Chlamydomonas reinhardtii CHLRE_14g614550v5 (Tbc2 translation factor, chloroplastic)

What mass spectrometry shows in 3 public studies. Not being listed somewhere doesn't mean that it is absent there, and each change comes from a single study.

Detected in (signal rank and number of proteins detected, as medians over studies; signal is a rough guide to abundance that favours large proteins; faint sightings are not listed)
- cultured cells	#5200 of 11000 (1 study)

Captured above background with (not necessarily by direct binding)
- HA-tagged uS3 pull-down (chloramphenicol) vs wild-type untagged control pull-down [anti-HA pull-downs from Chlamydomonas reinhardtii cells]: quantified only in uS3 chloramphenicol (n=3)
- uL5c-HA pull-down vs untagged control, both after 180 min at 40 °C [anti-HA pull-downs of plastid ribosomes (uL5c-HA) from Chlamydomonas reinhardtii CC-1690 cells vs anti-HA pull-downs from Chlamydomonas reinhardtii CC-1690 cells without HA-tagged protein]: quantified only in L5-HA 180 min heat (n=3)